Staphylococcus aureus Peptidase C39-like domain-containing protein (SAUSA300_2381) [A0A0H2XGN1]

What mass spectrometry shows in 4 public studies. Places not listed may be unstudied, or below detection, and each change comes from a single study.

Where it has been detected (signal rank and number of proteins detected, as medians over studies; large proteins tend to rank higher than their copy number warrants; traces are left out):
cultured cells  no. 770 of 1900 (3 studies, 550 to 1100)

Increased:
Staphylococcus aureus JE2 (MRSA) cultures grown on agar; growth on bovine serum vs growth on BHI: 3.7-fold (n=5)

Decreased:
Staphylococcus aureus JE2 (MRSA) cultures grown on agar; growth in milk vs growth on bovine serum: 2.7-fold (n=5)